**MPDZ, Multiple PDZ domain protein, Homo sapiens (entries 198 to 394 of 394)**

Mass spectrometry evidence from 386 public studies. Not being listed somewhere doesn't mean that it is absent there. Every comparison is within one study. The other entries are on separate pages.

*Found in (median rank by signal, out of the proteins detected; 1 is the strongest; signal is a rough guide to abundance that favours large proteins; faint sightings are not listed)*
- Huh7 cells (Homo sapiens with Severe acute respiratory syndrome coronavirus 2)	rank 4200 of 7600 (1 study)
- DKFZ-BT66 cells	rank 3600 of 5700 (1 study)
- COR-L24 cells	rank 4400 of 8500 (1 study)
- substantia nigra	rank 3500 of 5200 (1 study)
- choroid plexus organoids	rank 3900 of 6300 (1 study)
- prostate cancer organoids	rank 4100 of 7100 (1 study)
- SKOV3-IP1 cells	rank 3900 of 6300 (1 study)
- OV231 cells	rank 4200 of 7200 (1 study)
- CA1 region of hippocampus	rank 3600 of 5300 (1 study)
- adrenal gland	rank 4100 of 6900 (2 studies, 3500 to 4800)
- kidney cortex	rank 3900 of 6200 (1 study)
- lung	rank 4900 of 9800 (2 studies, 4500 to 5400)
- HUVEC-CS cells	rank 3900 of 5900 (1 study)
- 293T cells	rank 4400 of 7600 (1 study)
- low-grade serous ovarian carcinoma cell lines	rank 3700 of 5500 (1 study)
- endothelial colony forming cells	rank 4600 of 8300 (1 study)
- KYSE-270 cells	rank 4600 of 8300 (1 study)
- HUVEC	rank 4400 of 7500 (4 studies, 3900 to 5100)
- VCaP cells	rank 4300 of 7100 (1 study)
- PANC-1 cells	rank 4400 of 7200 (2 studies, 3600 to 5100)
- 293T cells (Homo sapiens with Severe acute respiratory syndrome coronavirus 2)	rank 4500 of 7600 (1 study)
- IMR-90 cells	rank 4400 of 7500 (1 study)
- A549 cells (Homo sapiens with Human adenovirus C serotype 5)	rank 3900 of 5600 (1 study)
- aortic endothelial cells	rank 4900 of 8600 (1 study)
- NCI-H2030 cells	rank 4200 of 6200 (1 study)
- DU145 cells	rank 4200 of 6200 (2 studies, 4100 to 4300)
- pancreatic neuroendocrine neoplasm	rank 4500 of 7000 (1 study)
- brain endothelial cells	rank 4900 of 8500 (1 study)
- cardiac endothelial cells	rank 5000 of 8400 (1 study)
- PC-3 cells	rank 4700 of 7600 (3 studies, 1400 to 4800)
- blood outgrowth endothelial cells	rank 4900 of 8300 (1 study)
- lung endothelial cells	rank 5000 of 8500 (1 study)
- skin tumor	rank 4400 of 6500 (1 study)
- kidney endothelial cells	rank 5000 of 8500 (1 study)
- liver endothelial cells	rank 5100 of 8400 (1 study)
- OV81.2 cells	rank 4700 of 7200 (1 study)
- LNCaP cells	rank 5300 of 8800 (1 study)
- TT cells	rank 5100 of 8100 (1 study)
- SEM cells	rank 5100 of 8100 (1 study)
- cultured breast cell line	rank 4800 of 6900 (1 study)
- Merkel cell carcinoma xenograft tumor (Homo sapiens with Mus musculus)	rank 6000 of 11000 (1 study)
- HEK293 Flp-In cells	rank 5300 of 8400 (1 study)
- BE(2)-C cells	rank 5000 of 7400 (1 study)
- SK-MEL-147 cells	rank 5200 of 8000 (1 study)
- T-REx-293 cells	rank 5800 of 8900 (1 study)
- NCI-H660 cells	rank 6400 of 9500 (1 study)

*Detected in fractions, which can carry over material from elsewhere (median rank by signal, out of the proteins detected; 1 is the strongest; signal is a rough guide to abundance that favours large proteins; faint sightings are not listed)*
- retinal pigment epithelium, mitochondria-enriched fraction	rank 170 of 4100 (1 study)
- A549 cells, early endosomes (Homo sapiens with Influenza A virus)	rank 830 of 7400 (1 study)
- ARPE-19 cells, early endosomes	rank 510 of 2600 (1 study)
- Huh7 cells, nucleus	rank 720 of 4200 (1 study)
- brain, sarkosyl-insoluble fraction	rank 700 of 2500 (1 study)
- spinal cord, synaptoneurosomes	rank 1100 of 5500 (1 study)
- angular gyrus, sarkosyl-insoluble fraction	rank 1300 of 7500 (1 study)
- A549 cells, late endosomes (Homo sapiens with Influenza A virus)	rank 1400 of 7200 (1 study)
- iPSC-derived astrocytes, extracellular vesicles (Homo sapiens with JC polyomavirus)	rank 1000 of 3600 (1 study)
- HEK293 cells, chromatin	rank 1300 of 4500 (1 study)

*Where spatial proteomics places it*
- plasma membrane	fibroblasts, SGBS preadipocytes
- centrosome (UniProt gives cell membrane and apical cell membrane)	HEK293 cells
- actin cytoskeleton (UniProt gives cell membrane and apical cell membrane)	HEK293 cells
- cytosol (UniProt gives cell membrane and apical cell membrane)	SGBS adipocytes

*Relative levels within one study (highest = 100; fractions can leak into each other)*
- bone cancer cell lines 100, pleura cancer cell lines 87, central nervous system cancer cell lines 74, biliary tract cancer cell lines 72, down to haematopoietic and lymphoid cancer cell lines 10
- HCC38 cells 100, CAL-51 cells 73, MDA-MB-157 cells 59, SUM149PT cells 56, down to T47D cells 36
- HCC2157 cells 100, BT-549 cells 75, MDA-MB-231 cells 73, HCC1599 cells 52, down to MDA-MB-453 cells 43
- hepatocytes 100, liver sinusoidal endothelial cells 27, hepatic stellate cells 12
- embryoid bodies 100, foreskin fibroblasts 75, induced pluripotent stem cells 58
- induced pluripotent stem cells 100, HT-29 cells 20, RKO cells 10
- RPE1 cells 100, HEK293T cells 32, U2OS cells 7, HCT116 cells 5
- SK-MEL-2 cells 100, NCI-H2030 cells 85, LPS141 cells 59, MCF7 cells 32, down to K562 cells 23
- SW1990 cells 100, PANC-1 cells 50, AsPC-1 cells 4, Panc 10.05 cells 4, down to MIA PaCa-2 cells 2
- fractions of neural stem cells: nucleus 100, whole 56, cytosol 42

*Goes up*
- 22Rv1 prostate cancer cells vs benign RWPE-1 cells, both in MEM — human 22Rv1 prostate cancer cells vs human RWPE-1 benign prostate epithelial cells — quantified only in 22Rv1 (n=3)
- doxycycline-induced EWSR1-FLI1 knockdown vs untreated — human A673 Ewing sarcoma cells with doxycycline-inducible EWSR1-FLI1 shRNA — 1.6x (n=3)
- c9+FTLD-TDP vs healthy control — brain tissue from human donors — 1.5x (n=10)
- ancestral SARS-CoV-2 (3 days) vs not infected — human Calu-3 lung adenocarcinoma cells — 1.4x (n=3)
- doxycycline-induced anti-PRSS35 shRNA vs anti-PRSS35 shRNA without doxycycline (DMSO) — extracellular matrix purified from cultured human dermal fibroblasts with inducible shRNA, treated with sorbitol — 3x (n=3)
- 30 days of differentiation vs undifferentiated stem cells — human neocortex-derived neuroepithelial stem cell cultures — 2.2x (n=3)
- 60 days of differentiation vs undifferentiated stem cells — human neocortex-derived neuroepithelial stem cell cultures — 2.2x (n=3)
- 90 days of differentiation vs undifferentiated stem cells — human neocortex-derived neuroepithelial stem cell cultures — 1.8x (n=3)
- 120 days of differentiation vs undifferentiated stem cells — human neocortex-derived neuroepithelial stem cell cultures — 1.8x (n=2)
- embryoid bodies vs iPSCs — embryoid bodies differentiated from human hi12 iPSCs vs human hi12 induced pluripotent stem cells — 1.7x (n=3)
- embryoid body differentiation vs undifferentiated stem cells — embryoid bodies differentiated from human H9 embryonic stem cells vs human H9 embryonic stem cells — 1.5x (n=3)
- day 17 of differentiation vs day 0 iPSCs — human Ff-I01 iPSCs differentiated into hepatocyte-like cells in 2D culture — 2.3x (n=2)
- day 21 of differentiation vs day 0 iPSCs — human Ff-I01 iPSCs differentiated into hepatocyte-like cells in 2D culture — 1.9x (n=3)
- chronic BRAF-inhibitor resistant vs parental, both DMSO-treated — human K029A melanoma cells — 1.7x (n=3)
- 10 nM R1881 vs ethanol vehicle — human LNCaP cells grown in charcoal-stripped serum medium — 2.1x (n=3)
- TGF-β1 (10 days) vs untreated — human MCF10A cells — 1.4x (n=2)
- FGF4 (24 h) vs control — human MCF-7 breast cancer cells — 1.7x (n=3)
- long-term estrogen-deprived (LTED) cells in their own estrogen-free medium vs parental cells in normal medium — human MCF7 breast cancer cells — 1.7x (n=3)
- palbociclib (7 days) vs DMSO, in serum-containing medium — human MDA-MB-231 breast cancer cells — 1.4x (n=2)
- palbociclib (7 days) vs DMSO, serum-free medium for the last 24 h — human MDA-MB-231 breast cancer cells — 1.3x (n=3)
- radioresistant vs parental (radiosensitive) — human MDA-MB-231 triple-negative breast cancer cells — 2.1x (n=3)
- wild-type FLI1 overexpression vs empty vector — human MEG-01 megakaryoblastic cells — 1.5x (n=4)
- day 8 vs day 0 of neuronal induction, 2D culture — human ReNcell neural stem cells differentiated into neurons — 1.4x (n=2)
- day 3 vs day 0 of neuronal induction, 3D culture — human ReNcell neural stem cells differentiated into neurons — 1.3x (n=2)
- day 8 vs day 0 of neuronal induction, 3D culture — human ReNcell neural stem cells differentiated into neurons — 1.3x (n=2)
- palbociclib alone (enlarged) vs palbociclib plus Torin1 for 6 days — human RPE1 cells arrested in G1 with palbociclib — 1.4x (n=3)
- 4 days vs 0 min of differentiation — human pluripotent stem cells differentiating into cerebral organoids — 1.3x (n=4)
- 8 days vs 0 min of differentiation — human pluripotent stem cells differentiating into cerebral organoids — 1.5x (n=4)
- MZ1-resistant vs parental — human SUM159 breast cancer cells — 1.6x (n=4)

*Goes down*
- riboflavin-deficient vs 1 µM riboflavin medium, 144 h — human A375 melanoma cells — 1.6x (n=5)
- CR-1-31-B (10 nM, 36 h) vs DMSO — human A375 melanoma cells — 1.5x (n=4)
- CR-1-31-B (10 nM, 36 h) vs DMSO — BRAF-inhibitor-resistant human A375R melanoma cells selected with PLX4032 — 2x (n=4)
- tubercidin vs DMSO, SARS-CoV-2 infected — human A549-ACE2 cells — 1.5x (n=4)
- prototypic OROV BeAn infection vs mock — brain organoids derived from human induced pluripotent stem cells — 1.6x (n=3)
- triple-negative breast tumor vs matched adjacent non-tumor tissue — surgically resected breast tissue from patients with triple-negative breast cancer — 2.2x (n=9)
- DZNep vs vehicle, SARS-CoV-2 infected — primary normal human bronchial epithelial cells (NHBE) grown in culture — 2.2x (n=6)
- cortical organoids (IDMA medium) vs undifferentiated iPSCs — 10-week cortical organoids differentiated from human induced pluripotent stem cells vs human induced pluripotent stem cells (UCLiOO017-A-1 line) — 2.6x (n=3)
- cortical organoids (BrainPhys medium) vs undifferentiated iPSCs — 10-week cortical organoids differentiated from human induced pluripotent stem cells vs human induced pluripotent stem cells (UCLiOO017-A-1 line) — 14x (n=3)
- conversion into adipocyte-like cells vs non-converted fibroblasts — normal human dermal fibroblasts cultured in vitro — 4.5x (n=6)
- HNF4A DNA-binding domain deletion vs wild type, at day 16 — immature hepatocytes (day 16 of differentiation) derived from human embryonic stem cells — 2x (n=4)
- serum-free substitute vs fetal bovine serum at seeding, 2 weeks culture — 3D spheroids of primary human hepatocytes — 2x (n=4)
- day 7 of neuronal induction vs undifferentiated iPSCs — human iPSC-derived cells carrying doxycycline-inducible NGN2, cultured feeder-free — 5.2x (n=3)
- day 14 of neuronal induction vs undifferentiated iPSCs — human iPSC-derived cells carrying doxycycline-inducible NGN2, cultured feeder-free — 2.3x (n=3)
- TNFα and IL-1β stimulation (14 days) vs unstimulated — small extracellular vesicles from the supernatant of human iPSC-derived astrocytes — 3.9x (n=5)
- passage 0 vs day 17 of differentiation — human induced pluripotent stem cells differentiated into keratinocytes in culture — 1.8x (n=5)
- HSV-1 (MOI 1, 5 days) vs mock infection — human iPSC-derived (KOLF2.1J) neurons differentiated for 21 days — 2x (n=3)
- day 4 of differentiation vs day 0 iPSCs — human Ff-I01 iPSCs differentiated into hepatocyte-like cells in 2D culture — 2.3x (n=2)
- day 7 of differentiation vs day 0 iPSCs — human Ff-I01 iPSCs differentiated into hepatocyte-like cells in 2D culture — 1.4x (n=3)
- day 11 of differentiation vs day 0 iPSCs — human Ff-I01 iPSCs differentiated into hepatocyte-like cells in 2D culture — 1.9x (n=3)
- day 34 vs day 22 of differentiation — kidney organoids differentiated from human induced pluripotent stem cells — 4.8x (n=3)
- hepatocellular carcinoma tumor vs adjacent non-tumor tissue — liver tissue from patients with hepatocellular carcinoma — 3.3x (n=124)
- lymphocyte-rich hepatocellular carcinoma vs adjacent normal tissue — formalin-fixed paraffin-embedded liver tissue from patients with hepatocellular carcinoma — 2x (n=13)
- hepatocellular carcinoma tumor vs adjacent non-tumorous liver — immune cell-depleted cell pellets (tumor, hepatocyte and stromal cells) from liver tissue of patients with hepatocellular carcinoma — 3x (n=29)
- severe alcohol-related hepatitis vs healthy liver — RIPA-insoluble protein fraction of human liver tissue — 3.5x (n=11)
- tamoxifen-resistant (TAMR) vs parental, both serum-starved and unstimulated — human MCF7 breast cancer cells — 2x (n=3)
- tamoxifen-resistant (TAMR) cells with 4-hydroxytamoxifen vs parental cells in normal medium — human MCF7 breast cancer cells — 1.6x (n=3)
- day 59 duct-like organoids vs day 13 pancreatic progenitors — pancreatic cells differentiated in vitro from human embryonic stem cell line HUES8 — 1.6x (n=3)
- 12 h after enzymatic dissociation vs undissociated monolayer — human induced pluripotent stem cell-derived retinal pigment epithelium monolayers — 1.3x (n=3)
- 48 h after enzymatic dissociation vs undissociated monolayer — human induced pluripotent stem cell-derived retinal pigment epithelium monolayers — 1.3x (n=3)
- 10 µM TBBPA vs DMSO (8 days) — in vitro differentiated human SGBS adipocytes — 2.4x (n=4)
- 10 µM TBBPS vs DMSO (8 days) — in vitro differentiated human SGBS adipocytes — 1.7x (n=4)
- 10 µM TCBPA vs DMSO (8 days) — in vitro differentiated human SGBS adipocytes — 2x (n=4)

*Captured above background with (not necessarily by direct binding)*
- FLAG-AK2 pull-down vs empty vector pull-down, both SDA crosslinked in cells — anti-FLAG pull-downs from human 293 cells transfected with FLAG-AK2 vs anti-FLAG pull-downs from human 293 cells transfected with empty vector — 4.3x (n=3)
- GST-Spike tail (1237-1273) pull-down vs GST alone — glutathione-Sepharose pull-downs from human 293T cell lysate — quantified only in Full tail (n=3)
- SH-SZT2 pull-down (starved) vs SH-GFP pull-down — anti-Strep pull-downs from human HEK293 Flp-In T-REx cells inducibly expressing SH-tagged bait — quantified only in SZT2 starved (n=6)
- YAP1 pull-down vs GFP alone pull-down — Strep-Tactin pull-downs of SH-tagged bait proteins from tetracycline-induced human T-REx HEK293 Flp-In cells — quantified only in YAP1 untreated (n=3)
- wild-type TTP-APEX2 pull-down vs GFP-APEX2 pull-down — streptavidin pull-downs of APEX2-labelled proteins from human HEK293 cells expressing APEX2-fused constructs — 2.2x (n=3)
- LYN-miniTurbo pull-down vs GFP-miniTurbo, both DMSO — streptavidin pull-downs of miniTurbo proximity labelling in human Flp-In T-REx 293 cells — 4.4x (n=3)
- YAP1 antibody IP in parental cells vs YAP1 antibody IP in YAP1 knockout cells — endogenous immunopurifications from human HEK293A cells — 16x (n=3)
- miniTurbo-CSNK1G1 (30 min biotin) vs miniTurbo-V5 alone (60 min biotin) — streptavidin pull-downs from human HEK293T cells — quantified only in CK1γ1 bait (n=3)
- HER2 PRM peptide pull-down vs scrambled peptide pull-down — biotinylated peptide pull-downs from human HEK293T cell lysate — 2.7x (n=3, technical repeats)
- wild-type TTP-APEX2 pull-down vs GFP-APEX2 control — streptavidin pull-downs of APEX2-labelled proteins from doxycycline-induced human HEK293T cells expressing APEX2 fusion constructs — 2.2x (n=3)
- TTP zinc-finger mutant-APEX2 pull-down vs GFP-APEX2 control — streptavidin pull-downs of APEX2-labelled proteins from doxycycline-induced human HEK293T cells expressing APEX2 fusion constructs — 2.4x (n=3)
- FLAG-TAZ S89A pull-down vs GFP control pull-down — anti-FLAG pull-downs from human umbilical vein endothelial cells (HUVECs) transduced with adenovirus — 1000x (n=3)
- FLAG-YAP S127A pull-down vs GFP control pull-down — anti-FLAG pull-downs from human umbilical vein endothelial cells (HUVECs) transduced with adenovirus — 430x (n=3)
- BirA-YAP pull-down vs BirA empty — streptavidin BioID pull-downs from human LX-2 hepatic stellate cells — quantified only in BirA-YAP (n=3)
- BirA-TAZ pull-down vs BirA empty — streptavidin BioID pull-downs from human LX-2 hepatic stellate cells — quantified only in BirA-TAZ (n=3)
- MFN2 pull-down vs IgG control pull-down, in wild-type cells — anti-MFN2 immunoprecipitations from human MShef11 embryonic stem cells vs anti-IgG control immunoprecipitations from human MShef11 embryonic stem cells — 2.5x (n=3)

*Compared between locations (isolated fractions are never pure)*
- late vs early endosomes, infected without amphotericin B — Homo sapiens A549 cells — 1.6x lower (n=3)
- cancer-associated fibroblasts vs cancer cell lines — Homo sapiens — 8.8x higher (n=3)
- foreskin fibroblasts vs HS980 embryonic stem cells — Homo sapiens — 1.4x higher (n=3)
- nuclear fraction vs cytoplasmic fraction — Homo sapiens HEK293F cells — quantified only in nucleus input (n=4)
- hepatic stellate cells vs hepatocytes — Homo sapiens — 5.6x lower (n=3)
- HT-29 cells vs iPSCs — Homo sapiens — 5x lower (n=3)
- HUVECs vs iPSCs — Homo sapiens — 2.4x lower (n=3)
- KURAMOCHI vs OVSAHO cells — Homo sapiens — 2.3x higher (n=6)
- KURAMOCHI vs NIHOVCAR3 cells — Homo sapiens — 2.2x higher (n=6)
- KURAMOCHI vs CAOV3 cells — Homo sapiens — 2.4x higher (n=6)
- CD44-negative GLAST-negative oligodendrocyte-like cells vs CD44-positive GLAST-positive astrocyte-like cells — sorted cells of the IDH1-mutant astrocytoma-derived line LGG275 after growth factor withdrawal — 1.9x lower (n=3)
- liver sinusoidal endothelial cells vs hepatocytes — Homo sapiens — 3.7x lower (n=3)
- nucleus vs whole cell input — human neural stem cells — 1.8x higher (n=4)
- nucleus vs cytosol — human neural stem cells — 2.2x higher (n=4)
- PC3 vs 22RV1 cells, both vehicle controls in full medium — Homo sapiens — 4x lower (n=2)
- RKO cells vs iPSCs — Homo sapiens — 10x lower (n=3)
- type II vs type I fibers, before training — Homo sapiens skeletal muscle — 2.9x lower (n=12)

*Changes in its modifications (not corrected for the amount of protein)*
- S1078 phosphorylation (O75970): glucagon vs vehicle — human hepatocellular carcinoma cells, phosphopeptide-enriched — quantified only in glucagon (n=4)
- S1078 phosphorylation (O75970): USP7 inhibitor (2 h) vs untreated — human retinal pigment epithelial cells — 1.8x higher (n=3)
- S1078 phosphorylation (O75970): USP7 inhibitor (4 h) vs untreated — human retinal pigment epithelial cells — 2x higher (n=2)
- S1078 phosphorylation (O75970): okadaic acid vs untreated — human retinal pigment epithelial cells — 1.7x higher (n=3)
- S1078 phosphorylation (O75970): DYRK1A(WT)-SFB overexpression vs parental — human RPE-1 retinal pigment epithelial cells — 1.4x higher (n=4)
- S1078 phosphorylation (O75970): kinase-dead DYRK1A(K188R)-SFB vs wild-type DYRK1A-SFB overexpression — human RPE-1 retinal pigment epithelial cells — 1.4x lower (n=4)
- S1105 phosphorylation (O75970): 10% serum (10 min) vs untreated — human cardiac myocytes (HCM) in culture — 15x higher (n=4)
- S1159 phosphorylation (O75970): vvDD-IL2 vaccinia virus infection vs mock — human PANC-1 pancreatic carcinoma cells — 1.7x higher (n=4)
- S1283 phosphorylation (O75970): monkeypox virus infection (24 h) vs mock — human foreskin fibroblast HFF-1 cells — 1.5x higher (n=5)
- S1283 phosphorylation (O75970): 4 days vs 0 min of differentiation — human pluripotent stem cells differentiating into cerebral organoids — 1.3x higher (n=4)
- S1283 phosphorylation (O75970): 8 days vs 0 min of differentiation — human pluripotent stem cells differentiating into cerebral organoids — 1.5x higher (n=4)
- S1593 phosphorylation (O75970): 2 µM rosiglitazone vs solvent control — differentiated human SGBS adipocytes at day 12 — quantified only in rosiglitazone (n=4)
- S1595 phosphorylation (O75970): DYRK1A(WT)-SFB overexpression vs parental — human RPE-1 retinal pigment epithelial cells — 2x higher (n=4)
- S1595 phosphorylation (O75970): kinase-dead DYRK1A(K188R)-SFB vs wild-type DYRK1A-SFB overexpression — human RPE-1 retinal pigment epithelial cells — 2.3x lower (n=4)
- S1818 phosphorylation (O75970): 10% serum (10 min) vs untreated — human cardiac myocytes (HCM) in culture — 1.5x lower (n=4)
- S224 phosphorylation (O75970): 10% serum (10 min) vs untreated — human cardiac myocytes (HCM) in culture — 1.5x lower (n=4)
- S230 phosphorylation (O75970): okadaic acid vs untreated — human retinal pigment epithelial cells — 1.3x lower (n=3)
- S230 phosphorylation (O75970): hypoxia and glucose deprivation vs normoxia and glucose-replete — human T24 bladder cancer cells — 2.4x lower (n=3)
- S353 phosphorylation (O75970): 4 days vs 0 min of differentiation — human pluripotent stem cells differentiating into cerebral organoids — 1.4x higher (n=4)
- S353 phosphorylation (O75970): 8 days vs 0 min of differentiation — human pluripotent stem cells differentiating into cerebral organoids — 1.5x higher (n=4)
- S354 phosphorylation (O75970): DYRK1B-SFB overexpression (doxycycline, 36 h) vs DYRK1B control line — human RPE1 epithelial cells — 1.4x higher (n=2)
- S354 phosphorylation (O75970): DYRK1A(WT)-SFB overexpression vs parental — human RPE-1 retinal pigment epithelial cells — 1.7x higher (n=4)
- S354 phosphorylation (O75970): kinase-dead DYRK1A(K188R)-SFB vs wild-type DYRK1A-SFB overexpression — human RPE-1 retinal pigment epithelial cells — 1.6x lower (n=4)
- S354 phosphorylation (O75970): 4 days vs 0 min of differentiation — human pluripotent stem cells differentiating into cerebral organoids — 1.4x higher (n=4)
- S354 phosphorylation (O75970): 8 days vs 0 min of differentiation — human pluripotent stem cells differentiating into cerebral organoids — 1.5x higher (n=4)
- S483 phosphorylation (O75970): DYRK1B-SFB overexpression (doxycycline, 36 h) vs DYRK1B control line — human RPE1 epithelial cells — 1.7x lower (n=2)
- S488 phosphorylation (O75970): 10% serum (10 min) vs untreated — human cardiac myocytes (HCM) in culture — 1.8x lower (n=4)
- S790 phosphorylation (O75970): 10% serum (10 min) vs untreated — human cardiac myocytes (HCM) in culture — 4.8x higher (n=4)
- S790 phosphorylation (O75970): 10% serum (10 min) vs untreated — human ML-1 cells — 2.4x higher (n=4)
- T1609 phosphorylation (O75970): 10% serum (10 min) vs untreated — human ML-1 cells — 7.1x lower (n=4)
- T358 phosphorylation (O75970): 10% serum (10 min) vs untreated — human ML-1 cells — 7.3x lower (n=4)
- T358 phosphorylation (O75970): DYRK1B-SFB overexpression (doxycycline, 36 h) vs DYRK1B control line — human RPE1 epithelial cells — 2x lower (n=2)